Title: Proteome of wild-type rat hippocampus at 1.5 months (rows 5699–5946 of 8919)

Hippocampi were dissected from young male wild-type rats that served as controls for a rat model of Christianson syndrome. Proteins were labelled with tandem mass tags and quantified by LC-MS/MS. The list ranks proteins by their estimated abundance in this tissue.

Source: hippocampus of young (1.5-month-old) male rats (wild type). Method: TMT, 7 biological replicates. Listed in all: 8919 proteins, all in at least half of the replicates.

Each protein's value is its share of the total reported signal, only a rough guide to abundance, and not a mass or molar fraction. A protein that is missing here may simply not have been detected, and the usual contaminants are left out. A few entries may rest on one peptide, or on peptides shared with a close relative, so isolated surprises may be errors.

* Flrt2 Leucine-rich repeat transmembrane protein FLRT2 [10 ppm]
* Mrpl53 Large ribosomal subunit protein mL53 [10 ppm]
* Abca5 Cholesterol transporter ABCA5 [10 ppm]
* Map4k2 Mitogen-activated protein kinase kinase kinase kinase [10 ppm]
* Uaca Uveal autoantigen with coiled-coil domains and ankyrin repeats [10 ppm]
* Dido1 Death-inducer obliterator 1 [10 ppm]
* Slc30a7 Zinc transporter 7 [10 ppm]
* Plekha2 [10 ppm]
* Coq2 4-hydroxybenzoate polyprenyltransferase, mitochondrial [10 ppm]
* Sdf2l1 Stromal cell-derived factor 2-like 1 [10 ppm]
* Ythdf2 YTH domain-containing family protein [10 ppm]
* Rsf1 Remodeling and spacing factor 1 [10 ppm]
* Sdc2 [10 ppm]
* Fpgt Fucose-1-phosphate guanylyltransferase [10 ppm]
* Slc25a36 Solute carrier family 25 member 36 [10 ppm]
* Uba1y [10 ppm]
* Dstyk Dual serine/threonine and tyrosine protein kinase [10 ppm]
* Gramd1a GRAM domain containing 1A [10 ppm]
* Exosc5 Exosome component 5 [10 ppm]
* Parp3 [10 ppm]
* Msrb2 Methionine-R-sulfoxide reductase B2, mitochondrial [10 ppm]
* Dph6 Diphthine--ammonia ligase [10 ppm]
* Tgfbi Transforming growth factor-beta-induced protein ig-h3 [10 ppm]
* Plekhh1 Pleckstrin homology, MyTH4 and FERM domain containing H1 [10 ppm]
* Plppr5 [10 ppm]
* Gtf3c4 General transcription factor IIIC subunit 4 [10 ppm]
* Unc5b Netrin receptor UNC5 [10 ppm]
* Mxra8 Matrix remodeling-associated protein 8 [10 ppm]
* Rpf2 Ribosome production factor 2 homolog [10 ppm]
* Stk26 non-specific serine/threonine protein kinase [10 ppm]
* Smdt1 [10 ppm]
* Cxcl14 C-X-C motif chemokine 14 [10 ppm]
* Fxn [10 ppm]
* Nat8f4 N-acetyltransferase 8 (GCN5-related) family member 4 [10 ppm]
* Hlcs Holocarboxylase synthetase [10 ppm]
* Vamp4 [10 ppm]
* Exosc6 Exosome complex component MTR3 [10 ppm]
* Irs1 Insulin receptor substrate 1 [10 ppm]
* Gcat Glycine C-acetyltransferase [10 ppm]
* Brinp3 BMP/retinoic acid-inducible neural-specific protein 3 [10 ppm]
* Slc35g2 Solute carrier family 35 member G2 [10 ppm]
* Vma21 Vacuolar ATPase assembly factor VMA21 [10 ppm]
* Saraf Store-operated calcium entry-associated regulatory factor [10 ppm]
* Zfand6 AN1-type zinc finger protein 6 [10 ppm]
* Cmc4 C-X9-C motif containing 4 [10 ppm]
* Tmtc3 dolichyl-phosphate-mannose--protein mannosyltransferase [10 ppm]
* Fyco1 FYVE and coiled-coil domain-containing protein 1 [10 ppm]
* Tpgs1 Tubulin polyglutamylase complex subunit 1 [10 ppm]
* Nfx1 Transcriptional repressor NF-X1 [10 ppm]
* Ptprs protein-tyrosine-phosphatase [9.9 ppm]
* Pigbos1 Protein PIGBOS1 [9.9 ppm]
* Lmbrd1 Lysosomal cobalamin transport escort protein LMBD1 [9.9 ppm]
* Mblac1 Metallo-beta-lactamase domain-containing protein 1 [9.9 ppm]
* Phf14 PHD finger protein 14 [9.9 ppm]
* Frs3 Fibroblast growth factor receptor substrate 3 [9.9 ppm]
* Gtf2b Transcription initiation factor IIB [9.9 ppm]
* Morf4l1 Mortality factor 4-like protein 1 [9.9 ppm]
* Tm9sf1 Transmembrane 9 superfamily member 1 [9.9 ppm]
* Ubap1 Ubiquitin-associated protein 1 [9.9 ppm]
* Arl10 [9.9 ppm]
* Rpa2 Replication protein A 32 kDa subunit [9.8 ppm]
* Pla2g4e Phospholipase A2 [9.8 ppm]
* Neto1 Neuropilin and tolloid-like protein 1 [9.8 ppm]
* C13h1orf53 Similar to novel protein [9.8 ppm]
* Chd8 Chromodomain-helicase-DNA-binding protein 8 [9.8 ppm]
* Ercc1 ERCC excision repair 1, endonuclease non-catalytic subunit [9.8 ppm]
* Fam172a [9.8 ppm]
* Nhlrc3 NHL repeat containing 3 [9.8 ppm]
* Mrrf Ribosome-recycling factor, mitochondrial [9.8 ppm]
* Hrh1 Histamine H1 receptor [9.8 ppm]
* LOC108348112 [9.8 ppm]
* Tpbg Trophoblast glycoprotein [9.8 ppm]
* Bet1l Bet1 golgi vesicular membrane trafficking protein-like [9.8 ppm]
* Snx13 Sorting nexin 13 [9.8 ppm]
* Cyhr1 [9.8 ppm]
* Triqk Triple QxxK/R motif-containing protein [9.8 ppm]
* Eras small monomeric GTPase [9.8 ppm]
* Rpp30 Ribonuclease P/MRP subunit p30 [9.8 ppm]
* Nek3 Serine/threonine-protein kinase Nek3 [9.8 ppm]
* Tjap1 Tight junction associated protein 1 [9.8 ppm]
* Phyhd1 Phytanoyl-CoA dioxygenase domain-containing protein 1 [9.8 ppm]
* Nosip Nitric oxide synthase-interacting protein [9.8 ppm]
* Spin1 Spindlin-1 [9.8 ppm]
* Gtf3c1 General transcription factor 3C polypeptide 1 [9.8 ppm]
* Pank2 Pantothenate kinase 2 [9.7 ppm]
* Usp53 ubiquitinyl hydrolase 1 [9.7 ppm]
* Ppp1r16a Protein phosphatase 1 regulatory inhibitor subunit 16B [9.7 ppm]
* Erbb4 Receptor tyrosine-protein kinase erbB-4 [9.7 ppm]
* Ccdc112 Coiled-coil domain containing 112 [9.7 ppm]
* Rnf181 E3 ubiquitin-protein ligase RNF181 [9.7 ppm]
* Trim21 E3 ubiquitin-protein ligase TRIM21 [9.7 ppm]
* Rfc4 Replication factor C subunit 4 [9.7 ppm]
* Lurap1 Leucine rich adaptor protein 1 [9.7 ppm]
* Gnl3l G protein nucleolar 3 like [9.7 ppm]
* Wdr12 Ribosome biogenesis protein WDR12 [9.7 ppm]
* Slc38a2 Sodium-coupled neutral amino acid symporter 2 [9.7 ppm]
* Cdc34 Cell division cycle 34, ubiqiutin conjugating enzyme [9.7 ppm]
* Zdhhc8 Palmitoyltransferase [9.7 ppm]
* Nsg1 Neuronal vesicle trafficking-associated protein 1 [9.7 ppm]
* Gulp1 PTB domain-containing engulfment adapter protein 1 [9.7 ppm]
* Nudt14 Uridine diphosphate glucose pyrophosphatase NUDT14 [9.7 ppm]
* Pdcd2l Programmed cell death 2-like [9.7 ppm]
* Acad11 Acyl-CoA dehydrogenase family member 11 [9.6 ppm]
* Slc25a40 Mitochondrial glutathione transporter SLC25A40 [9.6 ppm]
* Arnt2 Aryl hydrocarbon receptor nuclear translocator 2 [9.6 ppm]
* Dcun1d3 DCN1-like protein 3 [9.6 ppm]
* Galt Galactose-1-phosphate uridylyltransferase [9.6 ppm]
* Prr18 [9.6 ppm]
* Rsl1d1l1 [9.6 ppm]
* LOC103689968 [9.6 ppm]
* Rfc2 Replication factor C subunit 2 [9.6 ppm]
* Tmem97 Sigma intracellular receptor 2 [9.5 ppm]
* Tbr1 T-box brain transcription factor 1 [9.5 ppm]
* Hmbox1 Homeobox-containing protein 1 [9.5 ppm]
* Ubxn8 [9.5 ppm]
* Zdhhc20 Palmitoyltransferase [9.5 ppm]
* Snx11 [9.5 ppm]
* Trim47 E3 ubiquitin-protein ligase TRIM47 [9.5 ppm]
* Lum Lumican [9.4 ppm]
* Vash1 Vasohibin 1 [9.4 ppm]
* Rbck1 [9.4 ppm]
* Smim20 Small integral membrane protein 20 [9.4 ppm]
* Luzp2 Leucine zipper protein 2 [9.4 ppm]
* Mrpl4 Large ribosomal subunit protein uL4m [9.4 ppm]
* Ccdc97 Coiled-coil domain containing 97 [9.4 ppm]
* Wwc3 WWC family member 3 [9.4 ppm]
* Dbndd2 [9.4 ppm]
* Wdsub1 WD repeat, SAM and U-box domain-containing protein 1 [9.4 ppm]
* Nfat5 [9.4 ppm]
* Ppp4r3a Protein phosphatase 4, regulatory subunit 3A [9.4 ppm]
* Yipf5 Ac2-256 [9.3 ppm]
* Cyp2s1 Cytochrome P450 [9.3 ppm]
* Tmem167a Protein kish [9.3 ppm]
* Mtg1 Mitochondrial GTPase 1 [9.3 ppm]
* Itpkb Inositol-trisphosphate 3-kinase B [9.3 ppm]
* Prpf38a Pre-mRNA-splicing factor 38B [9.3 ppm]
* Syt13 Synaptotagmin-13 [9.3 ppm]
* Mtif3 Translation initiation factor IF-3, mitochondrial [9.3 ppm]
* Fmo1 Flavin-containing monooxygenase 1 [9.3 ppm]
* Gcc1 GRIP and coiled-coil domain-containing protein 1 [9.3 ppm]
* Fam13c Family with sequence similarity 13, member C [9.3 ppm]
* Gal3st3 Galactose-3-O-sulfotransferase 3 [9.3 ppm]
* Ppil2 RING-type E3 ubiquitin-protein ligase PPIL2 [9.3 ppm]
* Capn7 Calpain-7 [9.3 ppm]
* Cyp2j3 Cytochrome P450 2J3 [9.3 ppm]
* Pycard PYD and CARD domain containing [9.3 ppm]
* Usp45 Ubiquitin carboxyl-terminal hydrolase [9.3 ppm]
* Fgfr1 Fibroblast growth factor receptor [9.3 ppm]
* Spen [9.2 ppm]
* Pafah2 Platelet-activating factor acetylhydrolase 2, cytoplasmic [9.2 ppm]
* Uvssa UV-stimulated scaffold protein A [9.2 ppm]
* Aamdc Mth938 domain-containing protein [9.2 ppm]
* Slc30a5 Zinc transporter [9.2 ppm]
* Kctd5 BTB/POZ domain-containing protein KCTD5 [9.2 ppm]
* Aif1l Allograft inflammatory factor 1-like [9.2 ppm]
* Olig1 Oligodendrocyte transcription factor 1 [9.2 ppm]
* Coil Coilin [9.2 ppm]
* Smg8 Nonsense-mediated mRNA decay factor SMG8 [9.2 ppm]
* Fip1l1 Pre-mRNA 3'-end-processing factor FIP1 [9.2 ppm]
* Rrs1 Ribosome biogenesis regulatory protein homolog [9.2 ppm]
* Mrpl34 Large ribosomal subunit protein bL34m [9.2 ppm]
* Moap1 Modulator of apoptosis 1 [9.1 ppm]
* Pcnx3 Pecanex-like protein [9.1 ppm]
* Plxdc1 Plexin domain containing 1 [9.1 ppm]
* Mon1a Vacuolar fusion protein MON1 homolog [9.1 ppm]
* Tgfb1i1 Transforming growth factor beta-1-induced transcript 1 protein [9.1 ppm]
* Sema5a Semaphorin-5A [9.1 ppm]
* Slc35b2 [9.1 ppm]
* Map3k12 Mitogen-activated protein kinase kinase kinase 12 [9.1 ppm]
* Nxn Nucleoredoxin [9.1 ppm]
* Irf2bp1 Interferon regulatory factor 2 binding protein 1 [9.1 ppm]
* Dab1 DAB adaptor protein 1 [9.1 ppm]
* Inpp4b Type II inositol 3,4-bisphosphate 4-phosphatase [9.1 ppm]
* Mid1 E3 ubiquitin-protein ligase Midline-1 [9.1 ppm]
* Ring1 E3 ubiquitin-protein ligase RING1 [9.1 ppm]
* Ulk3 Serine/threonine-protein kinase ULK3 [9.1 ppm]
* Chadl Chondroadherin-like protein [9.1 ppm]
* Bmp2k BMP-2 inducible kinase [9.1 ppm]
* Thoc1 THO complex subunit 1 [9 ppm]
* Ripor2 Rho family-interacting cell polarization regulator 2 [9 ppm]
* Sytl2 Synaptotagmin-like protein 2 [9 ppm]
* Kctd6 Potassium channel tetramerization domain containing 6 [9 ppm]
* Tspan6 Tetraspanin 6 [9 ppm]
* Lrrc49 Leucine-rich repeat-containing protein 49 [9 ppm]
* Ift81 Intraflagellar transport protein 81 homolog [9 ppm]
* Galnt17 [9 ppm]
* Ebag9 Receptor-binding cancer antigen expressed on SiSo cells [9 ppm]
* Chd3 Chromodomain helicase DNA binding protein 3 [9 ppm]
* Dpf1 Double PHD fingers 1 [9 ppm]
* Kcnj13 Inward rectifier potassium channel 13 [9 ppm]
* Gng11 Guanine nucleotide-binding protein G(I)/G(S)/G(O) subunit gamma-11 [9 ppm]
* Ag2 Uncharacterized protein C11orf96 homolog [9 ppm]
* Rftn1 Raftlin lipid raft linker 1 [8.9 ppm]
* Sppl2b Signal peptide peptidase-like 2B [8.9 ppm]
* Dennd6b DENN domain containing 6B [8.9 ppm]
* Dera deoxyribose-phosphate aldolase [8.9 ppm]
* Snx10 Sorting nexin 10 [8.9 ppm]
* Masp1 MBL associated serine protease 1 [8.9 ppm]
* Dpagt1 UDP-N-acetylglucosamine--dolichyl-phosphate N-acetylglucosaminephosphotransferase [8.9 ppm]
* Yrdc Threonylcarbamoyl-AMP synthase [8.9 ppm]
* Chn2 [8.9 ppm]
* Slc37a4 Solute carrier family 37 member 4 [8.9 ppm]
* Elac1 Zinc phosphodiesterase ELAC protein 1 [8.9 ppm]
* Polr2i DNA-directed RNA polymerase subunit [8.9 ppm]
* Aldh3b1 Aldehyde dehydrogenase family 3 member B1 [8.9 ppm]
* Raf1 RAF proto-oncogene serine/threonine-protein kinase [8.9 ppm]
* Chst2 Sulfotransferase [8.9 ppm]
* Ap4m1 AP-4 complex subunit mu-1 [8.8 ppm]
* Vamp8 Vesicle-associated membrane protein 8 [8.8 ppm]
* Stmn4 Stathmin-4 [8.8 ppm]
* Miga1 Mitoguardin 1 [8.8 ppm]
* Mrps14 [8.8 ppm]
* Serpina6 Corticosteroid-binding globulin [8.8 ppm]
* Ints11 Integrator complex subunit 11 [8.8 ppm]
* Cep104 Centrosomal protein of 104 kDa [8.7 ppm]
* LOC102556347 [8.7 ppm]
* Lsp1 Lymphocyte specific 1, isoform CRA_a [8.7 ppm]
* Tf Serotransferrin [8.7 ppm]
* Pigo Phosphatidylinositol glycan anchor biosynthesis, class O [8.7 ppm]
* Grb10 Growth factor receptor bound protein 10 [8.7 ppm]
* Fbxo11 F-box only protein 11 [8.7 ppm]
* Plek Pleckstrin [8.7 ppm]
* Lin28b [8.7 ppm]
* Tbc1d22b TBC1 domain family, member 22B [8.7 ppm]
* Mtrr Methionine synthase reductase [8.7 ppm]
* Ccdc167 Coiled-coil domain-containing protein 167 [8.7 ppm]
* Abcg1 [8.7 ppm]
* Gtpbp3 5-taurinomethyluridine-[tRNA] synthase subunit GTPB3, mitochondrial [8.7 ppm]
* Zmym4 Zinc finger MYM-type containing 4 [8.7 ppm]
* C15h8orf58 Similar to human chromosome 8 open reading frame 58 [8.6 ppm]
* Neurl4 Neuralized-like protein 4 [8.6 ppm]
* RGD1560212 [8.6 ppm]
* Apaf1 Apoptotic protease-activating factor 1 [8.6 ppm]
* Srsf12 [8.6 ppm]
* Atp6v0a2 V-type proton ATPase subunit a [8.6 ppm]
* Stx3 Syntaxin-3 [8.6 ppm]
* Lrrc58 Leucine rich repeat containing 58 [8.6 ppm]
* Smpd1 Sphingomyelin phosphodiesterase [8.6 ppm]
* Rab7b Ras-related protein Rab-7b [8.6 ppm]
* Sobp Sine oculis-binding protein homolog [8.6 ppm]
* Rnf112 RING finger protein 112 [8.6 ppm]
* Tmem41a [8.6 ppm]
* Mapk8ip2 C-Jun-amino-terminal kinase-interacting protein 2 [8.6 ppm]
* Tssc4 U5 small nuclear ribonucleoprotein TSSC4 [8.6 ppm]
* Dcaf13 DDB1- and CUL4-associated factor 13 [8.6 ppm]
* Nhsl3 NHS like 3 [8.6 ppm]
* Telo2 Telomere length regulation protein TEL2 homolog [8.6 ppm]
* Mrps33 Small ribosomal subunit protein mS33 [8.5 ppm]